**Pleckstrin homology domain containing A2 (Plekha2) in Rattus norvegicus [A0A8I5ZTX1]**

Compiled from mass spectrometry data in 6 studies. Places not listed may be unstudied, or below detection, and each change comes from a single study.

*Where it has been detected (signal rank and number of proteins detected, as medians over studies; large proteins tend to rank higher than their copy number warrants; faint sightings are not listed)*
- frontal cortex  no. 2800 of 5800 (2 studies, 2300 to 3300)
- NR8383 cells  no. 3100 of 6000 (1 study)
- heart  no. 3700 of 6700 (1 study)
- cardiomyocytes  no. 3500 of 5500 (1 study)
- INS-1E cells  no. 6900 of 10000 (1 study)

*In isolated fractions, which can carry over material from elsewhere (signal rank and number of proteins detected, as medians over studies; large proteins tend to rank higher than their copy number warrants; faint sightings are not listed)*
- frontal cortex, synaptosomes  no. 1900 of 6700 (1 study)

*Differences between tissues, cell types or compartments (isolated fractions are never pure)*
- Rattus norvegicus INS-1E cells; cytoplasm vs total lysate: 1.9× higher (n=3)